Tmed7 (Transmembrane emp24 domain-containing protein 7), Rattus norvegicus

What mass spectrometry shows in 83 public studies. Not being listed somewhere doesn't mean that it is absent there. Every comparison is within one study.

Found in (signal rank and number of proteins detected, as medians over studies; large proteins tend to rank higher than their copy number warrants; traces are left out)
cultured neuronal cells; rank 400 of 6300 (1 study)
prostate; rank 440 of 3900 (1 study)
submandibular gland; rank 510 of 4700 (1 study)
bone marrow mesenchymal stromal cells; rank 740 of 7300 (1 study)
INS-1 832/13 cells; rank 520 of 3200 (1 study)
primary hepatocytes; rank 490 of 2200 (1 study)
R28 cells; rank 680 of 4200 (1 study)
biotube graft; rank 420 of 1600 (1 study)
PC12 cells; rank 640 of 3600 (1 study)
spermatocytes; rank 740 of 4300 (1 study)
spermatids; rank 730 of 4200 (1 study)
INS-1E cells; rank 950 of 6300 (2 studies, 430 to 1500)
astrocytes; rank 730 of 3700 (1 study)
blood; rank 480 of 1400 (1 study)
thymus; rank 910 of 3800 (1 study)
cochlea; rank 680 of 2000 (1 study)
NR8383 cells; rank 960 of 3700 (2 studies, 790 to 1100)
kidney tubules; rank 1300 of 5900 (1 study)
liver microtissues; rank 490 of 880 (1 study)
glomerulus; rank 1300 of 6200 (1 study)
atrial cardiomyocytes; rank 1100 of 4400 (1 study)
primitive heart tube; rank 1400 of 7100 (1 study)
cortical neurons; rank 990 of 3300 (2 studies, 580 to 1400)
liver; rank 1000 of 3100 (12 studies, middle half 940 to 1200)
Sertoli cells; rank 1300 of 4400 (1 study)
cardiomyocytes; rank 1100 of 3500 (4 studies, 680 to 1400)
colon; rank 820 of 1800 (1 study)
cardiac fibroblasts; rank 1100 of 2800 (1 study)
RCS cells; rank 1200 of 3400 (1 study)
oligodendrocyte precursor cells; rank 1200 of 3400 (1 study)
trigeminal ganglion; rank 1500 of 4800 (1 study)
cardiomyocyte-neuron co-culture; rank 1100 of 2500 (1 study)
NR8383 macrophages; rank 800 of 1300 (1 study)
lung; rank 1600 of 5100 (3 studies, 1200 to 1900)
heart primordium; rank 1900 of 7200 (1 study)
kidney; rank 1400 of 4000 (6 studies, 1200 to 1600)
medial prefrontal cortex; rank 1500 of 4500 (1 study)
testis; rank 1300 of 3000 (4 studies, 1000 to 1400)
left atrium; rank 1800 of 5600 (1 study)
right atrium; rank 1900 of 5700 (1 study)
heart left ventricle; rank 1500 of 3400 (3 studies, 1500 to 1900)
medial amygdala; rank 1700 of 4500 (1 study)
ovary; rank 1300 of 2400 (1 study)
neurointermediate lobe of pituitary; rank 2300 of 7400 (2 studies, 2300 to 2400)
frontal cortex; rank 2200 of 5800 (2 studies, 1600 to 2700)
skeletal muscle; rank 1700 of 3400 (1 study)
spinal cord; rank 2200 of 5500 (4 studies, 1300 to 4000)
nucleus accumbens; rank 2300 of 5900 (2 studies, 1900 to 2700)
hippocampus; rank 2300 of 5200 (6 studies, 1400 to 3400)
left ventricle; rank 2500 of 5400 (1 study)
lateral septum; rank 2100 of 3800 (1 study)
heart; rank 2300 of 4400 (6 studies, 1200 to 3800)
brain; rank 2000 of 3300 (3 studies, 1800 to 2300)
spleen; rank 1800 of 2600 (1 study)
INS-1 cells; rank 2600 of 5000 (1 study)
right ventricle; rank 2800 of 5300 (1 study)

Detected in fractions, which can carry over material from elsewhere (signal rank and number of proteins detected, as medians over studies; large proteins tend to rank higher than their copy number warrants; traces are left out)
INS-1E cells, membranes; rank 190 of 9300 (1 study)
liver, microsomes; rank 240 of 5400 (1 study)
L6 myoblasts, membranes; rank 460 of 6200 (1 study)
INS-1E cells, nucleus; rank 700 of 9300 (1 study)
frontal cortex, synaptosomes; rank 1900 of 6700 (1 study)

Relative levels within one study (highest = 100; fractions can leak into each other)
fractions of INS-1E cells: membranes 100, whole 45, nucleus 41, cytoplasm 1

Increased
angiotumoroids of primary rat breast tumor cells co-cultured with adipose-derived microvascular fragments in low-attachment culture vs spheroids of primary rat breast tumor cells grown in low-attachment culture | angiotumoroid (tumor cells plus microvascular fragments) vs tumor cell spheroid | 1.7× (n=4)
liver of adult female Wistar rats | pregnancy (day 18 of gestation) vs non-pregnant | 1.7× (n=7)

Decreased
membrane-enriched fraction of rat L6 myoblast cell line differentiated into myotubes | 7-day myotubes vs undifferentiated myoblasts | 1.3× (n=3)

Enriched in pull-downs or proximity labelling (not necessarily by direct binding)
streptavidin pull-downs of pacSph-labelled sphingolipid-protein complexes from Sgpl1-knockout rat Ins1E cells | UV crosslinking vs no UV, after pacSph labelling | 3.8× (n=4, technical repeats)

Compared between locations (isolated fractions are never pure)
Rattus norvegicus | brain vs liver | 2.3× lower (n=3)
Rattus norvegicus INS-1E cells | cytoplasm vs total lysate | 48× lower (n=3)
Rattus norvegicus INS-1E cells | membrane fraction vs total lysate | 1.8× higher (n=3)
Rattus norvegicus | liver vs brain | 3.3× higher (n=8, technical repeats)
Rattus norvegicus | lung vs kidney | 1.9× lower (n=4)
heart tissue of rats | right atrium vs right ventricle | 2.2× higher (n=3)